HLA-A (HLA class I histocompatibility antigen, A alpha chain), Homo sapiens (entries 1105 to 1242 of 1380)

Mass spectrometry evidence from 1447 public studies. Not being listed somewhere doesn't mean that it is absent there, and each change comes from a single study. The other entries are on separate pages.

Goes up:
YRDC knockdown vs control knockdown, both in high threonine medium — human GSC456 glioblastoma stem cells — 1.5x (n=4)
IL-1β vs vehicle control — human HaCaT keratinocyte cell pellets — 2x (n=5)
TNF-α (10 ng/ml) vs untreated — human HaCaT keratinocytes — 2.6x (n=6)
chloroquine vs untreated — human Hap1 cells — 3.3x (n=2)
chloroquine vs untreated, both DDI2 knockout — human Hap1 cells — 2.5x (n=2)
IFNγ vs untreated — human HAP1 wild-type cells — 3.3x (n=3)
IFNγ vs untreated, in TAP2 knockout cells — human HAP1 TAP2 knockout cells — 2.3x (n=3)
AOX expression in COX6B1 knockout vs COX6B1 knockout — human HEK293 cells — 1.7x (n=3)
HBO1 overexpression vs empty vector — human HEK293T cells — quantified only in HBO1 overexpression (n=3)
chronic heat stress 39 °C for 4 days vs 37 °C, wild type — human HEK293T cells — 2.1x (n=3)
chronic heat stress 39 °C for 4 days vs 37 °C, Hsp90α knockout — human HEK293T cells — 1.5x (n=3)
chronic heat stress 39 °C for 4 days vs 37 °C, Hsp90β knockout — human HEK293T cells — 1.6x (n=3)
MG132 vs DMSO in complete medium — human HEK293T cells — 3.3x (n=4)
MG132 vs DMSO in cysteine-free medium — human HEK293T cells — 4.2x (n=4)
LYSET knockout vs wild type — lysosomes purified from human HEK293T cells — 6.5x (n=3)
HCMV infection (48 h) vs mock, in wild-type cells — human HFF-1 foreskin fibroblasts — 2.2x (n=4)
HCMV infection (72 h) vs mock, in wild-type cells — human HFF-1 foreskin fibroblasts — 1.8x (n=4)
HCMV infection (48 h) vs mock, in ZAP knockout cells — human HFF-1 foreskin fibroblasts — 2.2x (n=4)
HCMV infection (72 h) vs mock, in ZAP knockout cells — human HFF-1 foreskin fibroblasts — 2.1x (n=4)
venetoclax-azacitidine resistant subline vs parental — human HL-60 acute myeloid leukemia cells — 8.1x (n=4)
sodium butyrate (0.5 mM, 5 days) vs undifferentiated — human HL-60 clone 15 cells — 1.9x (n=4)
RSL3 vs vehicle (DMSO) — human HT-1080 fibrosarcoma cells — 1.5x (n=3)
PHD2 and GSTP1 double knockout vs control — human HT29 colorectal cancer cells — 1.6x (n=3)
50 µM mitragynine (24 h) vs DMSO vehicle — human HT-29 colorectal adenocarcinoma cells — 2x (n=5)
PRDX6 siRNA vs non-targeting siRNA, in senescent cells — ionizing radiation-induced senescent human hTERT RPE-1 cells — 2.3x (n=8)
10 mM FAC vs untreated — human Huh7 hepatoma cells — 1.8x (n=4)
day 7 vs day 0 of differentiation — human imBMEP-A immortalized bone marrow erythroid progenitor cells — 11x (n=8)
ATG12 knockout vs wild type — day-12 induced neurons derived from human H9 embryonic stem cells — 2.2x (n=3)
day 40 neurons vs undifferentiated iPSCs — human iPSC-derived NGN2-induced glial-free excitatory neurons (igNeurons) differentiated from iPSCs — 1.5x (n=3)
aneurysm tissue without thrombus vs control aorta — infrarenal abdominal aorta tissue from human adults — 2.3x (n=5)
lesional psoriasis skin vs healthy control skin — laser-microdissected inner epidermis (excluding stratum corneum) of human skin biopsies — 1.8x (n=8)
TNFα and IL-1β stimulation (14 days) vs unstimulated — small extracellular vesicles from the supernatant of human iPSC-derived astrocytes — 5.9x (n=5)
pro-fibrotic conditions (no bFGF, higher seeding density) vs control (bFGF) — decellularized extracellular matrix deposited by iPSC-derived cardiac fibroblasts — 3.5x (n=3)
passage 0 vs day 17 of differentiation — human induced pluripotent stem cells differentiated into keratinocytes in culture — 2.4x (n=5)
IFNγ plus LPS (48 h) vs untreated — macrophages differentiated from human induced pluripotent stem cells — 7.4x (n=3)
IFNγ plus LPS vs IL-4 (48 h) — macrophages differentiated from human induced pluripotent stem cells — 7.6x (n=3)
apical-out suspension culture vs Matrigel culture, both in differentiation medium for 6 days — human jejunal enteroids derived from adult stem cells — 1.6x (n=4)
CTL019 CAR-T cells (3 days) vs no CAR-T cells, non-targeting control — human JeKo-1 mantle cell lymphoma cells with CRISPR activation — 2.5x (n=3)
activation for 18 h vs unstimulated — human Jurkat T cells — 1.6x (n=3)
pitavastatin (24 h) vs DMSO, in BRAF-inhibitor resistant cells — human K029A melanoma cells — 1.3x (n=3)
diabetic kidney disease vs non-diseased kidney — formalin-fixed paraffin-embedded kidney explant tissue from humans — 1.8x (n=5)
interferon gamma vs untreated — cultured human kidney endothelial cells — 3.1x (n=3)
differentiation day 1 (24 h) vs proliferating myoblasts (day -1) — immortalized human KM155C25 skeletal muscle satellite cells — 1.4x (n=3)
differentiation day 2 (48 h) vs proliferating myoblasts (day -1) — immortalized human KM155C25 skeletal muscle satellite cells — 1.5x (n=3)
differentiation day 3 (72 h) vs proliferating myoblasts (day -1) — immortalized human KM155C25 skeletal muscle satellite cells — 1.7x (n=3)
differentiation day 4 (96 h) vs proliferating myoblasts (day -1) — immortalized human KM155C25 skeletal muscle satellite cells — 1.8x (n=3)
lymphocyte-rich hepatocellular carcinoma vs adjacent normal tissue — formalin-fixed paraffin-embedded liver tissue from patients with hepatocellular carcinoma — 2.5x (n=13)
hepatocellular carcinoma tumor vs adjacent non-tumorous liver — immune cell-depleted cell pellets (tumor, hepatocyte and stromal cells) from liver tissue of patients with hepatocellular carcinoma — 2.1x (n=29)
severe alcohol-related hepatitis vs healthy liver — RIPA-soluble protein fraction of human liver tissue — 2.3x (n=11)
alcohol-related cirrhosis vs healthy liver — RIPA-soluble protein fraction of human liver tissue — 1.6x (n=11)
autoimmune hepatitis vs metabolic dysfunction-associated steatotic liver disease — liver tissue of adults — 1.9x (n=15)
interferon gamma vs untreated — cultured human liver endothelial cells — 2.7x (n=3)
CL1-5 cell line vs CL1-0 cell line — membrane proteins from human lung adenocarcinoma cell lines — 1.7x (n=3)
TNF (24 h) vs untreated — cultured human lung microvascular endothelial cells — 2.2x (n=3)
M1 macrophages vs monocytes — monocyte-derived myeloid cells from healthy human blood donors vs monocytes from healthy human blood donors — 5.4x (n=3)
M2 macrophages vs monocytes — monocyte-derived myeloid cells from healthy human blood donors vs monocytes from healthy human blood donors — 3.4x (n=3)
FGF2 (24 h) vs control — human MCF-7 breast cancer cells — 6.7x (n=3)
FGF4 (24 h) vs control — human MCF-7 breast cancer cells — 5.2x (n=3)
palbociclib (7 days) vs DMSO, in serum-containing medium — human MDA-MB-231 breast cancer cells — 1.8x (n=2)
palbociclib (7 days) vs DMSO, serum-free medium for the last 24 h — human MDA-MB-231 breast cancer cells — 1.6x (n=3)
MDA-MB-231 triple-negative breast cancer cells vs non-tumorigenic MCF-10A cells — human MDA-MB-231 breast cancer cells vs human MCF-10A breast epithelial cells — 4.2x (n=9)
radioresistant vs parental (radiosensitive) — human MDA-MB-231 triple-negative breast cancer cells — 2.4x (n=3)
doxycycline-induced EWSR1-FLI1 knockdown vs untreated — human MHH-ES-1 Ewing sarcoma cells with doxycycline-inducible EWSR1-FLI1 shRNA — 1.6x (n=3)
wild-type COX4I1 cDNA vs empty vector — mitochondria isolated from COX4I1-knockout human MOLM-13 leukemia cells — 1.3x (n=3)
IFNα2a vs untreated — cell surface-enriched proteins from primary human pan-monocytes cultured overnight — 1.8x (n=2)
LPS (1 h) vs untreated — human monocyte-derived dendritic cells differentiated in culture from blood monocytes — 1.6x (n=5)
M1 polarization (LPS + IFN-gamma) vs M2 polarization (IL-4 + IL-13) — in vitro polarized macrophages derived from blood monocytes of healthy donors — 2.6x (n=3)
SARS-CoV-2 infection (72 h) vs mock infection — primary human nasal epithelial cells differentiated at air-liquid interface — 1.6x (n=6)
IFN-γ (24 h) vs no IFN-γ, both with negative control siRNA — human NCI-H1944 lung adenocarcinoma cells — 1.7x (n=3)
IFN-γ (48 h) vs no IFN-γ, both with negative control siRNA — human NCI-H1944 lung adenocarcinoma cells — 2.5x (n=3)
IFN-γ (24 h) vs no IFN-γ, both with PTP4A1 siRNA — human NCI-H1944 lung adenocarcinoma cells — 1.5x (n=3)
IFN-γ (48 h) vs no IFN-γ, both with PTP4A1 siRNA — human NCI-H1944 lung adenocarcinoma cells — 2.5x (n=3)
MEK inhibitor (72 h) vs DMSO — human high-grade serous ovarian cancer cells — 1.6x (n=3)
RMC-7977 (168 h) vs DMSO — human PANC-1 pancreatic cancer cells — 2.4x (n=3)
acinar cell carcinoma vs normal — formalin-fixed paraffin-embedded pancreas tissue from people — 3.3x (n=9)
pancreatic ductal adenocarcinoma vs normal — formalin-fixed paraffin-embedded pancreas tissue from people — 6.9x (n=9)
day 59 duct-like organoids vs day 13 pancreatic progenitors — pancreatic cells differentiated in vitro from human embryonic stem cell line HUES8 — 2.2x (n=3)
500 nM brequinar (7 days) vs DMSO — human PaTu-8902 pancreatic cancer cells — 2x (n=3)
5 uM brequinar (7 days) vs DMSO — human PaTu-8902 pancreatic cancer cells — 2x (n=3)
5 uM brequinar (24 h) vs DMSO — human PaTu-8988T pancreatic cancer cells — 1.6x (n=3)
long-term zinc treatment vs untreated — human PC-3 prostate cancer cells — 2.8x (n=3)
signet ring carcinoma cells vs non-cancerous epithelial cells — laser-microdissected cells from formalin-fixed prostate tissue of a patient with signet ring cell carcinoma — 4.2x (n=3)
day 8 vs day 0 of neuronal induction, 2D culture — human ReNcell neural stem cells differentiated into neurons — 1.6x (n=2)
day 18 vs day 0 of neuronal induction, 2D culture — human ReNcell neural stem cells differentiated into neurons — 1.5x (n=2)
day 18 vs day 0 of neuronal induction, 3D culture — human ReNcell neural stem cells differentiated into neurons — 1.6x (n=2)
miR-143 mimic vs scrambled control miRNA — primary human retinal endothelial cells — 1.6x (n=4)
palbociclib alone (enlarged) vs palbociclib plus Torin1 for 6 days — human RPE1 cells arrested in G1 with palbociclib — 1.4x (n=3)
formic acid vs water resuspension of the pellet — proteinase K-resistant amyloid-enriched pellet from human RT4 bladder cancer cells — 13x (n=3)
rosiglitazone vs DMSO (8 days) — in vitro differentiated human SGBS adipocytes — 1.7x (n=3)
10 µM TBBPA vs DMSO (8 days) — in vitro differentiated human SGBS adipocytes — 1.6x (n=4)
10 µM TBBPS vs DMSO (8 days) — in vitro differentiated human SGBS adipocytes — 1.7x (n=4)
10 µM TCBPS vs DMSO (8 days) — in vitro differentiated human SGBS adipocytes — 1.5x (n=4)
FT671 vs DMSO, undifferentiated — human SH-SY5Y neuroblastoma cells — 2.9x (n=3)
retinoic acid in 10% FBS for 6 days vs undifferentiated — human SH-SY5Y neuroblastoma cells — 2.9x (n=3)
retinoic acid then retinoic acid plus TPA in 10% FBS for 6 days vs undifferentiated — human SH-SY5Y neuroblastoma cells — 4.3x (n=3)
retinoic acid then retinoic acid plus TPA in 3% FBS for 6 days vs undifferentiated — human SH-SY5Y neuroblastoma cells — 2x (n=3)
differentiation for 10 days vs undifferentiated, wild type — human SH-SY5Y neuroblastoma cells — 2.2x (n=3)
3D culture vs 2D culture — human SK-HEP-1 hepatocellular carcinoma cells — 1.6x (n=4)
IFNγ priming vs no priming, both infected with EPEC-0 for 2 h — human SNU-C5 colorectal cancer cells — 3x (n=2)
IFNγ priming vs no priming, both infected with EPEC-1 for 2 h — human SNU-C5 colorectal cancer cells — 2.7x (n=2)
primary ciliary dyskinesia vs cystic fibrosis before therapy — sputum of adults and adolescents — 1.6x (n=29)
FB23-2 (8 µM, 24 h) vs DMSO — patient-derived SU-DIPGXIII diffuse midline glioma cells — 1.8x (n=3)
semantic dementia vs non-demented controls — laser-microdissected grey matter of temporal cortex from human post-mortem brain — 1.7x (n=22)
hypospermatogenesis vs obstructive azoospermia with normal spermatogenesis — formalin-fixed paraffin-embedded testis biopsies from men with azoospermia — 2.6x (n=9)
Sertoli cell only syndrome vs obstructive azoospermia with normal spermatogenesis — formalin-fixed paraffin-embedded testis biopsies from men with azoospermia — 4x (n=9)
LPS (100 ng/ml, 24 h) vs untreated — human THP-1 monocytic cells — 1.7x (n=3)
TNF plus cycloheximide (4 h) vs before treatment — culture supernatant of human THP-1 cells — 3x (n=4)
TNF plus cycloheximide (24 h) vs before treatment — culture supernatant of human THP-1 cells — 2.2x (n=4)
40 nM bis-HTE-dd-cGAMP for 18 h vs untreated — human THP-1 monocytic cells — 1.7x (n=4)
M1 polarisation (IFN-γ and LPS) vs unpolarised M0 — serum-free conditioned medium from PMA-differentiated human THP-1 macrophages — 2.6x (n=3)
M1-like polarization (IFN-gamma + LPS) vs M0 macrophages — PMA-differentiated human THP-1 macrophages — 2.5x (n=3)
tRNALeu(TAA) transfection vs no tRNA, both with 100 nM camptothecin — human TOV-112D ovarian cancer cells treated with transfection reagent — 3x (n=3)
chloroquine vs untreated — small extracellular vesicles from human triple-negative breast cancer cells — 1.3x (n=3)
chloroquine vs untreated, both in MAP1LC3B knockout — small extracellular vesicles from human triple-negative breast cancer cells — 1.5x (n=2)
IFN-γ (24 h) vs untreated control at 24 h — human U-2 OS osteosarcoma cells — 2.4x (n=3)
DON plus prostratin vs untreated — human U937 promonocytic cells — 1.5x (n=3)
CKD stage 5 vs CKD stage 1 — urine of adult people — 6.6x (n=9)
reconditioning with whole blood vs decellularized — tissue-engineered human veins — 4.3x (n=15)
severe obesity vs non-obese controls — visceral abdominal adipose tissue of adults — 1.9x (n=16)

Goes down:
22Rv1 prostate cancer cells vs benign RWPE-1 cells, both in MEM — human 22Rv1 prostate cancer cells vs human RWPE-1 benign prostate epithelial cells — 22x (n=3)
adrenocortical tumour vs normal adrenal tissue — adrenal gland tissue from children — 1.5x (n=32)
SARS-CoV-2 infection vs mock — primary human brain astrocytes cultured from healthy cortical tissue — 2.1x (n=3)
HIV-1 and SARS-CoV-2 co-infection vs mock — primary human brain astrocytes cultured from healthy cortical tissue — 2.3x (n=3)
BT-549 triple-negative breast cancer cells vs non-tumorigenic MCF-10A cells — human BT-549 breast cancer cells vs human MCF-10A breast epithelial cells — 2.1x (n=9)
SARS-CoV-2 infection (24 h) vs mock — human Calu-3 cells — 1.7x (n=3)
day 25 vs day 0 of differentiation — human cerebral organoids derived from stem cells — 2.7x (n=4)
day 43 vs day 0 of differentiation — human cerebral organoids derived from stem cells — 3.6x (n=4)
day 70 vs day 0 of differentiation — human cerebral organoids derived from stem cells — 3.1x (n=4)
day 120 vs day 0 of differentiation — human cerebral organoids derived from stem cells — 2.8x (n=4)
doxycycline-induced EWSR1-FLI1 knockdown vs untreated — human CHLA-10 Ewing sarcoma cells with doxycycline-inducible EWSR1-FLI1 shRNA — 1.5x (n=3)
cortical organoids (IDMA medium) vs undifferentiated iPSCs — 10-week cortical organoids differentiated from human induced pluripotent stem cells vs human induced pluripotent stem cells (UCLiOO017-A-1 line) — 3.7x (n=3)
cortical organoids (BrainPhys medium) vs undifferentiated iPSCs — 10-week cortical organoids differentiated from human induced pluripotent stem cells vs human induced pluripotent stem cells (UCLiOO017-A-1 line) — 2.9x (n=3)
cysteine vs untreated — human cultured cells — 1.7x (n=3)
14 days of differentiation (PBS) vs undifferentiated — human neural stem cells differentiated in culture for 14 days vs human neural stem cells in culture — 2.4x (n=3)
120 days of differentiation vs undifferentiated stem cells — human neocortex-derived neuroepithelial stem cell cultures — 1.8x (n=2)
embryoid bodies vs iPSCs — embryoid bodies differentiated from human hi12 iPSCs vs human hi12 induced pluripotent stem cells — 1.4x (n=3)
embryoid body differentiation vs undifferentiated stem cells — embryoid bodies differentiated from human H9 embryonic stem cells vs human H9 embryonic stem cells — 1.4x (n=3)
embryoid body differentiation vs undifferentiated stem cells — embryoid bodies differentiated from human HS980 embryonic stem cells vs human HS980 embryonic stem cells — 2.3x (n=3)